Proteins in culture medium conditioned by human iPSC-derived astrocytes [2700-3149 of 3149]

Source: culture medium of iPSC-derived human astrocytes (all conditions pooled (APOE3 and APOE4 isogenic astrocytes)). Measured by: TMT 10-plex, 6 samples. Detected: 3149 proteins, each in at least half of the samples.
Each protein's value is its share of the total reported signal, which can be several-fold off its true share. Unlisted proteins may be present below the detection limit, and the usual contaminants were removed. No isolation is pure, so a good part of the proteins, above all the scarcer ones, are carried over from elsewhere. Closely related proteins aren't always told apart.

Rank	Gene	Amount (ppm)	Detected in	Annotated in
2700	RPRD1A	2.5	6/6	nucleus
2701	PNPT1	2.5	6/6	cytoplasm and mitochondrion
2702	PRPF6	2.5	6/6	nucleus and nucleoplasm
2703	PRXL2A	2.5	6/6	cytoplasm and secreted
2704	CHMP2B	2.5	6/6	cytoplasm and cytosol
2705	LSM12	2.5	6/6	cytoplasm
2706	FNBP1L	2.5	6/6	cytoplasm and cytoskeleton
2707	NFIB	2.5	6/6	nucleus
2708	VPS37B	2.5	6/6	late endosome membrane
2709	EIF4E	2.5	6/6	cytoplasm and p-body
2710	RBM10	2.5	6/6	nucleus
2711	FAM114A2	2.5	6/6	
2712	FUT11	2.4	6/6	endoplasmic reticulum
2713	RTF1	2.4	6/6	nucleus and nucleoplasm
2714	KIFBP	2.4	6/6	cytoplasm and cytoskeleton
2715	METTL3	2.4	6/6	nucleus and cytoplasm
2716	POLR2E	2.4	6/6	nucleus and nucleolus
2717	MNAT1	2.4	6/6	nucleus
2718	CCDC9	2.4	6/6	
2719	NDUFAF5	2.4	6/6	mitochondrion
2720	PALD1	2.4	6/6	cytoplasm and cytosol
2721	ARFGEF2	2.4	6/6	cytoplasm and membrane
2722	ARL2	2.4	6/6	mitochondrion and cytoplasm
2723	CRELD2	2.4	6/6	endoplasmic reticulum
2724	UBE2O	2.4	6/6	cytoplasm and nucleus
2725	EPHB3	2.3	6/6	cell membrane and cell projection
2726	SUCO	2.3	6/6	rough endoplasmic reticulum membrane
2727	SCOC	2.3	6/6	Golgi and cytoplasm
2728	SYNE2	2.3	6/6	nucleus and sarcoplasmic reticulum membrane
2729	UBE4A	2.3	6/6	cytoplasm
2730	HECTD3	2.3	6/6	cytoplasm and perinuclear region
2731	UQCRC1	2.3	6/6	mitochondrion
2732	GAK	2.3	6/6	cytoplasm and perinuclear region
2733	ITSN2	2.3	6/6	cytoplasm
2734	VIPAS39	2.2	6/6	cytoplasm and cytoplasmic vesicle
2735	ZRANB2	2.2	6/6	nucleus
2736	NAA15	2.2	6/6	cytoplasm and nucleus
2737	TNPO2	2.2	6/6	cytoplasm and nucleus
2738	FTSJ3	2.2	6/6	nucleus and nucleolus
2739	AXL	2.2	6/6	cell membrane
2740	CRABP2	2.2	6/6	cytoplasm and endoplasmic reticulum
2741	NAXD	2.2	6/6	mitochondrion
2742	VKORC1L1	2.2	6/6	endoplasmic reticulum
2743	B4GALT7	2.2	6/6	Golgi
2744	RETREG2	2.1	6/6	endoplasmic reticulum
2745	AHCYL1	2.1	6/6	endoplasmic reticulum and cytoplasm
2746	PYCR3	2.1	6/6	cytoplasm
2747	DNM1	2.1	6/6	cell membrane and membrane
2748	LRPPRC	2.1	6/6	mitochondrion and nucleus
2749	ALDH6A1	2.1	6/6	mitochondrion
2750	C2CD5	2.1	6/6	cytoplasmic vesicle membrane and cytoplasm
2751	RARS2	2.1	6/6	mitochondrion
2752	DNAJC10	2.1	6/6	endoplasmic reticulum
2753	SAMD4B	2.1	6/6	cytoplasm and nucleus
2754	ADA	2.1	6/6	cell membrane and cell junction
2755	HNRNPUL1	2.1	6/6	nucleus
2756	PON2	2.1	6/6	membrane
2757	KIF1B	2.1	6/6	cytoplasm and cytoskeleton
2758	PHB1	2	6/6	mitochondrion and nucleus
2759	DAZAP1	2	6/6	cytoplasm and nucleus
2760	SUPT6H	2	6/6	nucleus
2761	CNOT10	2	6/6	cytoplasm and nucleus
2762	PRPS2	2	6/6	
2763	AHCTF1	2	6/6	cytoplasm and nucleus
2764	SGF29	2	6/6	nucleus
2765	WIPI2	2	6/6	preautophagosomal structure membrane
2766	EFL1	2	6/6	
2767	LEMD3	2	6/6	nucleus
2768	CER1	2	6/6	secreted
2769	CD58	2	6/6	cell membrane
2770	CNOT1	2	6/6	cytoplasm and p-body
2771	RNF20	2	6/6	nucleus
2772	CCDC22	2	6/6	endosome and cytoplasm
2773	BCS1L	2	6/6	mitochondrion
2774	RCC1	2	6/6	nucleus and chromosome
2775	CD276	2	6/6	membrane
2776	PPIL4	1.9	6/6	nucleus
2777	ASH2L	1.9	6/6	nucleus
2778	THOP1	1.9	6/6	cytoplasm
2779	BAG4	1.9	6/6	cytoplasm
2780	LANCL1	1.9	6/6	cytoplasm and cell membrane
2781	SMARCC1	1.9	6/6	nucleus and cytoplasm
2782	PFKL	1.9	6/6	cytoplasm
2783	PLXNB1	1.9	6/6	cell membrane and secreted
2784	BUD31	1.9	6/6	nucleus
2785	SEC16A	1.9	6/6	endoplasmic reticulum and Golgi
2786	PAK4	1.9	6/6	cytoplasm
2787	IMPACT	1.9	6/6	cytoplasm
2788	SNRPG/SNRPGP15	1.9	6/6	cytoplasm and cytosol
2789	EXOC8	1.9	6/6	cytoplasm and perinuclear region
2790	P4HTM	1.9	6/6	endoplasmic reticulum
2791	CDC26	1.9	6/6	nucleus
2792	IQGAP2	1.9	6/6	
2793	GPAT4	1.9	6/6	endoplasmic reticulum
2794	SMARCAD1	1.9	6/6	nucleus and chromosome
2795	GCSH	1.9	6/6	mitochondrion
2796	SCAF4	1.8	6/6	nucleus
2797	KIF2A	1.8	6/6	cytoplasm and cytoskeleton
2798	EPHA2	1.8	6/6	cell membrane and cell projection
2799	SEPTIN10	1.8	6/6	cytoplasm and cytoskeleton
2800	SKIC3	1.8	6/6	cytoplasm and nucleus
2801	PRUNE2	1.8	6/6	cytoplasm
2802	RP2	1.8	6/6	cell membrane and cell projection
2803	TST	1.8	6/6	mitochondrion
2804	SF3B6	1.8	6/6	nucleus
2805	NELFA	1.8	6/6	nucleus
2806	NUP98	1.8	6/6	nucleus and nuclear pore complex
2807	PPP1R18	1.8	6/6	cytoplasm and cytoskeleton
2808	ARF5	1.8	6/6	Golgi and cytoplasm
2809	GRIK2	1.8	6/6	cell membrane and postsynaptic cell membrane
2810	HEXIM1/HEXIM2	1.8	6/6	nucleus and cytoplasm
2811	RIPK1	1.7	6/6	cytoplasm and cell membrane
2812	NDUFAF7	1.7	6/6	mitochondrion
2813	SRSF2	1.7	6/6	nucleus and nucleoplasm
2814	CENPF	1.7	6/6	cytoplasm and perinuclear region
2815	EPS8	1.7	6/6	cytoplasm and cell cortex
2816	LMO7	1.7	6/6	
2817	BNIP1	1.7	6/6	endoplasmic reticulum and mitochondrion
2818	BICD2	1.7	6/6	Golgi and cytoplasm
2819	FHL3	1.7	6/6	nucleus and cytoplasm
2820	STAG2	1.7	6/6	nucleus and chromosome
2821	FMNL2	1.7	6/6	cytoplasm
2822	NOP14	1.7	6/6	nucleus and nucleolus
2823	PTPRF	1.7	6/6	membrane
2824	FAF2	1.7	6/6	cytoplasm and lipid droplet
2825	LAMP2	1.6	6/6	lysosome and endosome membrane
2826	NSMAF	1.6	6/6	
2827	UBR7	1.6	6/6	
2828	SMARCB1	1.6	6/6	nucleus
2829	RABEP2	1.6	6/6	cytoplasm and early endosome
2830	SHROOM2	1.6	6/6	apical cell membrane and cell junction
2831	ILKAP	1.6	6/6	cytoplasm
2832	MTA1	1.6	6/6	nucleus and cytoplasm
2833	HIP1R	1.6	6/6	cytoplasm and perinuclear region
2834	PPP1R10	1.6	6/6	nucleus and chromosome
2835	PIK3C2A	1.6	5/6	cell membrane and cytoplasmic vesicle
2836	MRPS31	1.6	6/6	mitochondrion
2837	SRPRB	1.6	6/6	endoplasmic reticulum
2838	UPF2	1.6	6/6	cytoplasm and perinuclear region
2839	BRAP	1.6	6/6	cytoplasm
2840	UBE3A	1.6	6/6	cytoplasm and nucleus
2841	PPP1R21	1.6	6/6	early endosome
2842	PTPRG	1.6	6/6	membrane
2843	GMPPB	1.6	6/6	cytoplasm
2844	MRPL33	1.6	6/6	mitochondrion
2845	C1orf198	1.6	6/6	cytoplasm
2846	YAP1	1.5	6/6	cytoplasm and nucleus
2847	NHLRC3	1.5	6/6	secreted
2848	BRIX1	1.5	6/6	nucleus and nucleolus
2849	GABARAP/GABARAPL1	1.5	6/6	cytoplasmic vesicle and autophagosome membrane
2850	GCN1	1.5	6/6	cytoplasm
2851	LUZP1	1.5	6/6	cytoplasm and cytoskeleton
2852	SPAG1	1.5	6/6	cytoplasm and dynein axonemal particle
2853	GOLGA2	1.5	6/6	Golgi and endoplasmic reticulum
2854	COLGALT2	1.5	6/6	endoplasmic reticulum
2855	RTN1	1.5	6/6	endoplasmic reticulum and Golgi
2856	DHX30	1.5	6/6	cytoplasm and mitochondrion
2857	CDK11B/CDK11A	1.5	6/6	cytoplasm and nucleus
2858	XPO4	1.5	6/6	cytoplasm and nucleus
2859	TRMT10C	1.5	6/6	mitochondrion
2860	GDPD2	1.5	6/6	cell membrane and cytoplasm
2861	ROCK1	1.5	6/6	cytoplasm and cytoskeleton
2862	RPRD2	1.5	6/6	
2863	MTSS2	1.5	6/6	cytoplasm and cell projection
2864	NUDT16	1.5	6/6	nucleus and nucleoplasm
2865	GADD45GIP1	1.4	6/6	mitochondrion and nucleus
2866	NT5C	1.4	6/6	cytoplasm
2867	HDAC6	1.4	6/6	cytoplasm and cytoskeleton
2868	LMOD1	1.4	6/6	cytoplasm and myofibril
2869	SYNJ2BP	1.4	6/6	mitochondrion
2870	FAM118B	1.4	6/6	nucleus and cajal body
2871	CDCA8	1.4	6/6	nucleus and nucleolus
2872	GNPTAB	1.4	6/6	Golgi
2873	HDDC2	1.3	6/6	
2874	MAPRE2	1.3	6/6	cytoplasm and cytoskeleton
2875	SELENOS	1.3	6/6	endoplasmic reticulum and cytoplasm
2876	RPN1	1.3	6/6	endoplasmic reticulum and melanosome
2877	XPC	1.3	6/6	nucleus and chromosome
2878	EXOSC9	1.3	6/6	cytoplasm and nucleus
2879	RBM25	1.3	6/6	nucleus and cytoplasm
2880	AARSD1	1.3	6/6	cytoplasm
2881	BSDC1	1.3	6/6	
2882	CBR3	1.3	6/6	cytoplasm
2883	SEC61B	1.3	6/6	endoplasmic reticulum
2884	GLMN	1.3	6/6	
2885	TNPO3	1.3	6/6	nucleus and cytoplasm
2886	SUGT1	1.3	6/6	cytoplasm and nucleus
2887	MPHOSPH8	1.3	6/6	nucleus and chromosome
2888	ZNF598	1.3	6/6	cytoplasm and cytosol
2889	VAC14	1.3	6/6	endosome membrane and microsome membrane
2890	OGFR	1.2	6/6	cytoplasm and nucleus
2891	USE1	1.2	6/6	endoplasmic reticulum
2892	NADSYN1	1.2	6/6	
2893	DIMT1	1.2	6/6	nucleus and nucleoplasm
2894	NUDT3	1.2	6/6	cytoplasm and nucleus
2895	SLC4A7	1.2	6/6	basolateral cell membrane and apical cell membrane
2896	DDX41	1.1	6/6	nucleus and cytoplasm
2897	GOSR1	1.1	6/6	Golgi
2898	RNF114	1.1	6/6	cytoplasm and nucleus
2899	DIDO1	1.1	6/6	cytoplasm and nucleus
2900	YME1L1	1.1	6/6	mitochondrion
2901	DPM1	1.1	6/6	endoplasmic reticulum
2902	STX8	1.1	6/6	membrane
2903	ESYT2	1.1	6/6	cell membrane and endoplasmic reticulum
2904	CEP97	1.1	6/6	cytoplasm and cytoskeleton
2905	PPIF	1.1	6/6	mitochondrion
2906	TCERG1	1.1	6/6	nucleus
2907	TBC1D15	1.1	6/6	cytoplasm
2908	ATP2A2	1.1	6/6	endoplasmic reticulum and sarcoplasmic reticulum membrane
2909	RPS27L	1.1	6/6	
2910	AFG3L2	1.1	6/6	mitochondrion
2911	VPS37C	1.1	6/6	late endosome membrane
2912	CPSF6	1	6/6	nucleus and nucleoplasm
2913	PRKAR2B	1	6/6	cytoplasm and cell membrane
2914	VAMP3	1	6/6	early endosome membrane and recycling endosome membrane
2915	EAF1	1	6/6	nucleus and cajal body
2916	SNTB1	1	6/6	cell membrane and sarcolemma
2917	SNX17	1	6/6	cytoplasm and early endosome
2918	NGLY1	1	6/6	cytoplasm
2919	CMAS	1	6/6	nucleus
2920	ZC3H11A	0.99	6/6	nucleus
2921	STRN	0.99	6/6	cytoplasm and membrane
2922	RGS12	0.97	6/6	nucleus and cytoplasm
2923	BOD1L1	0.96	6/6	chromosome
2924	XPNPEP3	0.96	6/6	mitochondrion and cytoplasm
2925	ASB9	0.96	6/6	mitochondrion
2926	WAPL	0.95	6/6	nucleus and chromosome
2927	RBM27	0.95	6/6	cytoplasm and nucleus
2928	WDR82	0.94	6/6	nucleus and chromosome
2929	UBL5	0.94	6/6	cytoplasm and nucleus
2930	RRAGC	0.94	6/6	cytoplasm and nucleus
2931	CENPC	0.93	6/6	nucleus and chromosome
2932	MTCL3	0.93	6/6	membrane
2933	TPX2	0.93	6/6	nucleus and cytoplasm
2934	VIRMA	0.93	6/6	nucleus and nucleoplasm
2935	IL4I1	0.92	6/6	secreted and lysosome
2936	GAL3ST4	0.92	6/6	Golgi
2937	PRPF40A	0.92	6/6	nucleus
2938	TOP2A	0.92	6/6	cytoplasm and nucleus
2939	GPRC5B	0.92	6/6	cell membrane and cytoplasmic vesicle membrane
2940	COG7	0.92	6/6	Golgi
2941	ACY1	0.91	6/6	cytoplasm
2942	ACAA1	0.91	6/6	peroxisome
2943	FMNL3	0.91	6/6	cytoplasm and cell membrane
2944	CUL9	0.91	6/6	cytoplasm
2945	CARS2	0.9	6/6	mitochondrion
2946	SMC4	0.9	6/6	nucleus and cytoplasm
2947	STX4	0.89	6/6	cell membrane and cell projection
2948	PTPRE	0.88	6/6	cell membrane and cytoplasm
2949	UBL7	0.88	6/6	
2950	POLR2H	0.88	6/6	nucleus and nucleolus
2951	FBL	0.87	6/6	nucleus and nucleolus
2952	PUM1	0.86	6/6	cytoplasm and p-body
2953	AGK	0.86	6/6	mitochondrion
2954	HSD17B12	0.86	6/6	endoplasmic reticulum
2955	UQCRB	0.85	6/6	mitochondrion
2956	MAPK14	0.85	6/6	cytoplasm and nucleus
2957	FBXL18	0.85	6/6	
2958	MVB12A	0.84	6/6	cytoplasm and nucleus
2959	RPL15	0.84	6/6	cytoplasm
2960	SLC44A2	0.84	6/6	cell membrane and mitochondrion
2961	CPSF4	0.84	6/6	nucleus
2962	GIT2	0.84	6/6	
2963	PIP5K1A	0.83	6/6	cell membrane and cytoplasm
2964	B3GLCT	0.83	6/6	endoplasmic reticulum
2965	MTHFR	0.83	6/6	
2966	ABCF3	0.82	6/6	
2967	COMMD1	0.82	6/6	nucleus and cytoplasm
2968	CC2D1B	0.81	6/6	nucleus
2969	HABP4	0.81	6/6	nucleus and cytoplasm
2970	CAMK1	0.81	6/6	cytoplasm and nucleus
2971	CPPED1	0.79	6/6	cytoplasm
2972	HNRNPLL	0.79	6/6	
2973	KIAA1217	0.79	6/6	cytoplasm and cytoskeleton
2974	COMMD4	0.78	6/6	cytoplasm and nucleus
2975	BRAF	0.77	6/6	nucleus and cytoplasm
2976	CAD	0.77	6/6	cytoplasm and nucleus
2977	MRPS22	0.77	6/6	mitochondrion
2978	LY6H	0.76	6/6	cell membrane
2979	TGFB1I1	0.76	6/6	cell junction and focal adhesion
2980	PNPO	0.76	6/6	
2981	EHD4	0.75	6/6	early endosome membrane and recycling endosome membrane
2982	PRP4K	0.75	6/6	nucleus and chromosome
2983	NME4	0.74	6/6	mitochondrion
2984	ASPSCR1	0.74	6/6	endomembrane system and endoplasmic reticulum
2985	COMMD9	0.74	6/6	nucleus and cytoplasmic vesicle
2986	GGT7	0.73	6/6	membrane
2987	TTC19	0.72	6/6	mitochondrion
2988	AK5	0.71	6/6	cytoplasm
2989	MTFR1L	0.71	6/6	mitochondrion
2990	ATG101	0.71	6/6	cytoplasm and preautophagosomal structure
2991	RBM42	0.71	6/6	nucleus and cytoplasm
2992	ATAD3A	0.71	6/6	mitochondrion
2993	ATP1A1	0.71	6/6	cell membrane and basolateral cell membrane
2994	CCNB1	0.71	4/6	cytoplasm and nucleus
2995	CSK	0.71	6/6	cytoplasm and cell membrane
2996	SUPT5H	0.7	6/6	nucleus
2997	FEZ1	0.69	6/6	cytoplasm and cytoskeleton
2998	RALGAPA2	0.69	6/6	cytoplasm
2999	SYT11	0.68	6/6	cytoplasmic vesicle membrane and perikaryon
3000	PIK3R4	0.68	6/6	late endosome and cytoplasmic vesicle
3001	POMK	0.68	6/6	endoplasmic reticulum
3002	THOC1	0.67	6/6	nucleus and nucleoplasm
3003	EGFR	0.66	6/6	cell membrane and endoplasmic reticulum
3004	MIOS	0.66	6/6	lysosome
3005	UBR1	0.66	6/6	cytoplasm and cytosol
3006	IPO11	0.65	6/6	cytoplasm and nucleus
3007	CHMP6	0.65	6/6	endomembrane system and endosome membrane
3008	PDIA5	0.64	6/6	endoplasmic reticulum
3009	SF3A2	0.64	6/6	nucleus
3010	FKBP5	0.63	6/6	cytoplasm and nucleus
3011	CTBS	0.63	6/6	lysosome
3012	PHF20L1	0.62	6/6	nucleus
3013	MCM5	0.62	6/6	nucleus and chromosome
3014	CDC42EP1	0.61	6/6	endomembrane system and cytoplasm
3015	SETD3	0.6	6/6	cytoplasm and nucleus
3016	HDHD2	0.6	6/6	
3017	TRMT112	0.6	6/6	nucleus and nucleoplasm
3018	P3H4	0.59	6/6	endoplasmic reticulum
3019	PKN2	0.59	6/6	cytoplasm and nucleus
3020	RBM12	0.59	6/6	nucleus
3021	HARS2	0.57	6/6	mitochondrion
3022	MTHFD2	0.57	6/6	mitochondrion
3023	BANF1	0.57	6/6	nucleus and chromosome
3024	IGF2BP2	0.56	6/6	nucleus and cytoplasm
3025	GFPT1	0.56	5/6	
3026	NUDCD3	0.55	6/6	
3027	PPP4R2	0.55	6/6	cytoplasm and cytoskeleton
3028	RAB34	0.55	6/6	cytoplasm and Golgi
3029	POLD1	0.54	6/6	nucleus
3030	PUS7	0.54	6/6	nucleus
3031	GLB1L2	0.54	6/6	secreted
3032	CASP3	0.53	6/6	cytoplasm
3033	MAP6	0.53	6/6	cytoplasm and cytoskeleton
3034	TGFBRAP1	0.52	6/6	cytoplasm and early endosome
3035	GNB4	0.52	6/6	
3036	ADGRL3	0.51	6/6	cell membrane and postsynaptic cell membrane
3037	VPS16	0.51	6/6	late endosome membrane and lysosome
3038	MYO1E	0.51	6/6	cytoplasm and cytoskeleton
3039	GEMIN5	0.5	6/6	nucleus and nucleoplasm
3040	PAPSS1	0.5	6/6	
3041	KATNAL1	0.5	5/6	cytoplasm and cytoskeleton
3042	CDC23	0.5	6/6	
3043	PMF1	0.5	6/6	nucleus and chromosome
3044	SMARCA1	0.49	6/6	nucleus and chromosome
3045	HEATR5A	0.49	6/6	
3046	VPS35L	0.49	6/6	membrane and endosome
3047	QTRT1	0.48	6/6	cytoplasm and mitochondrion
3048	ZNF638	0.48	6/6	nucleus
3049	PRRC2B	0.48	6/6	
3050	DCUN1D1	0.48	6/6	nucleus and cytoplasm
3051	TSNAX	0.48	6/6	cytoplasm and perinuclear region
3052	EXOC3	0.47	5/6	cytoplasm and perinuclear region
3053	SOAT1	0.47	6/6	endoplasmic reticulum
3054	LARS2	0.47	6/6	mitochondrion
3055	RAB27B	0.47	6/6	membrane and late endosome
3056	GALNT11	0.47	6/6	Golgi
3057	PHACTR4	0.46	6/6	cytoplasm and cell projection
3058	MAP2K2	0.46	6/6	cytoplasm and membrane
3059	ITGA7	0.46	6/6	membrane
3060	PFKFB2	0.46	6/6	
3061	CCNK	0.46	6/6	nucleus
3062	DIAPH2	0.45	6/6	cytoplasm and cytosol
3063	FLAD1	0.45	6/6	mitochondrion and cytoplasm
3064	AFG2A	0.44	5/6	cytoplasm and mitochondrion
3065	SMAD4	0.43	6/6	cytoplasm and nucleus
3066	ILVBL	0.42	6/6	endoplasmic reticulum
3067	GOSR2	0.41	6/6	Golgi and endoplasmic reticulum
3068	KIF20B	0.41	6/6	nucleus and cytoplasm
3069	PPP1R8	0.4	6/6	nucleus and cytoplasm
3070	SNRPF	0.39	6/6	cytoplasm and cytosol
3071	CIT	0.39	6/6	cytoplasm
3072	SEH1L	0.38	6/6	chromosome and centromere
3073	ALKBH5	0.38	6/6	nucleus
3074	VTI1B	0.38	6/6	early endosome membrane and late endosome membrane
3075	GMDS	0.38	6/6	
3076	VPS52	0.37	5/6	Golgi and endosome membrane
3077	SUGP2	0.37	6/6	nucleus
3078	NOTCH2	0.37	6/6	cell membrane and nucleus
3079	ENPP4	0.37	5/6	cell membrane
3080	TNFAIP2	0.36	5/6	
3081	C19orf25	0.36	6/6	
3082	INPP4B	0.35	5/6	
3083	SYNC	0.35	6/6	cytoplasm and perinuclear region
3084	KIF4A	0.34	5/6	nucleus and cytoplasm
3085	LNPEP	0.34	6/6	cell membrane and secreted
3086	IFIT2	0.34	5/6	cytoplasm and endoplasmic reticulum
3087	VPS4B	0.34	6/6	late endosome membrane
3088	CCZ1/CCZ1B	0.34	6/6	lysosome
3089	NCOR2	0.34	6/6	nucleus
3090	CCDC93	0.33	6/6	early endosome
3091	STX2	0.33	6/6	membrane
3092	HPS5	0.33	6/6	cytoplasm and cytosol
3093	BIRC2	0.33	6/6	cytoplasm and nucleus
3094	NCKIPSD	0.33	6/6	nucleus
3095	ARHGEF12	0.32	6/6	cytoplasm and membrane
3096	EP300/CREBBP	0.32	6/6	cytoplasm and nucleus
3097	LRATD2	0.32	6/6	
3098	MIEN1	0.32	4/6	cytoplasm and cytosol
3099	IWS1	0.32	6/6	nucleus
3100	DNMT3A	0.31	6/6	nucleus and chromosome
3101	RYR3	0.31	6/6	sarcoplasmic reticulum membrane
3102	TPRKB	0.31	6/6	cytoplasm and cytosol
3103	TBC1D9B	0.3	6/6	membrane
3104	HOOK2	0.29	6/6	cytoplasm and cytoskeleton
3105	DOCK7	0.29	6/6	cell projection and axon
3106	EDC4	0.28	5/6	cytoplasm and p-body
3107	MEAF6	0.28	6/6	nucleus and nucleolus
3108	CSNK1D	0.27	6/6	cytoplasm and nucleus
3109	EXOSC7	0.26	5/6	nucleus and nucleolus
3110	MYO5A	0.26	6/6	
3111	STX10	0.25	6/6	Golgi
3112	NTRK3	0.25	5/6	membrane
3113	KDM3B	0.25	5/6	nucleus
3114	GXYLT1	0.25	5/6	membrane
3115	PTPN2	0.25	5/6	endoplasmic reticulum and nucleus
3116	PXK	0.24	6/6	cytoplasm and cell membrane
3117	DIRAS2	0.24	6/6	cell membrane
3118	SCARF2	0.23	5/6	membrane
3119	RAB12	0.23	5/6	recycling endosome membrane and lysosome
3120	SMCHD1	0.23	6/6	chromosome
3121	ARID2	0.22	5/6	nucleus
3122	XPO7	0.21	5/6	cytoplasm and nucleus
3123	UBAP1	0.21	6/6	cytoplasm and cytosol
3124	UAP1L1	0.2	5/6	
3125	CIAO2B	0.2	6/6	nucleus and cytoplasm
3126	LYSMD3	0.2	5/6	cell membrane and Golgi
3127	BORCS6	0.19	4/6	lysosome
3128	HTRA2	0.19	5/6	mitochondrion and endoplasmic reticulum
3129	MANBAL	0.19	6/6	membrane
3130	TUBG1/TUBG2	0.19	5/6	cytoplasm and cytoskeleton
3131	NSDHL	0.18	4/6	endoplasmic reticulum and lipid droplet
3132	HINT3	0.17	5/6	cytoplasm and nucleus
3133	TOR3A	0.17	4/6	cytoplasm and endoplasmic reticulum
3134	PSMF1	0.16	5/6	cytoplasm and endoplasmic reticulum
3135	PELP1	0.16	4/6	nucleus and nucleolus
3136	GOT1	0.15	4/6	cytoplasm
3137	GPSM1	0.14	4/6	cytoplasm and cytosol
3138	TOMM40	0.14	4/6	mitochondrion
3139	EXOSC2	0.13	4/6	cytoplasm and nucleus
3140	MINDY3	0.13	4/6	nucleus
3141	OVCA2	0.11	3/6	
3142	RAD50	0.1	3/6	nucleus and chromosome
3143	SMG6	0.097	3/6	nucleus and nucleolus
3144	GNL1	0.095	3/6	
3145	ANKRD46	0.093	3/6	membrane
3146	FMN2	0.088	3/6	cytoplasm and cytoskeleton
3147	SLC4A2	0.08	3/6	apical cell membrane and basolateral cell membrane
3148	ISCA1	0.077	3/6	mitochondrion
3149	USP32	0.063	3/6	Golgi